## Macaca fascicularis GGH Folate gamma-glutamyl hydrolase

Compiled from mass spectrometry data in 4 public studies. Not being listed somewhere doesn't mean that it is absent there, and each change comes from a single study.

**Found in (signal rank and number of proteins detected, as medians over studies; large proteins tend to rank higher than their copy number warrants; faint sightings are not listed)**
sperm — no. 72 of 1500 (1 study)
liver — no. 570 of 4300 (1 study)
cerebral cortex — no. 1600 of 5300 (1 study)
spinal cord — no. 2800 of 5200 (1 study)

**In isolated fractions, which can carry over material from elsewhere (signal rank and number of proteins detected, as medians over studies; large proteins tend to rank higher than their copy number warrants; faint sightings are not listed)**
cerebral cortex, synaptosomes — no. 2300 of 7900 (1 study)

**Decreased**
cryopreservation without AFP III vs fresh [sperm of adult cynomolgus macaques]: 1.6× (n=3)